## Rattus norvegicus Nfrkb (Nuclear factor related to kappa-B-binding protein)

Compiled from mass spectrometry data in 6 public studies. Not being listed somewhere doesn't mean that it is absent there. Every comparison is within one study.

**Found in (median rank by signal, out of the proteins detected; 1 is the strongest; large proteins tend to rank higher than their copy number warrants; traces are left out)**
  INS-1E cells [rank 1200 of 10000 (1 study)]
  atrial cardiomyocytes [rank 1300 of 4400 (1 study)]
  trigeminal ganglion [rank 1600 of 4800 (1 study)]
  INS-1 cells [rank 2600 of 5000 (1 study)]
  R28 cells [rank 2800 of 4200 (1 study)]
  heart primordium [rank 4200 of 7200 (1 study)]
  primitive heart tube [rank 4300 of 7100 (1 study)]

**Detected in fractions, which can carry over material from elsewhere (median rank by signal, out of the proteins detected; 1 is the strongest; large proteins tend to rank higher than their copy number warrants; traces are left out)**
  INS-1E cells, membranes [rank 810 of 9300 (1 study)]
  INS-1E cells, nucleus [rank 880 of 9300 (1 study)]

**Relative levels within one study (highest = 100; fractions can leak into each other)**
  fractions of INS-1E cells: nucleus 100, membranes 71, whole 43, cytoplasm 12

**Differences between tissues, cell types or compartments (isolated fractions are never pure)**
  cytoplasm vs total lysate [Rattus norvegicus INS-1E cells]: 4.5× lower (n=3)
  nucleus vs total lysate [Rattus norvegicus INS-1E cells]: 2.1× higher (n=3)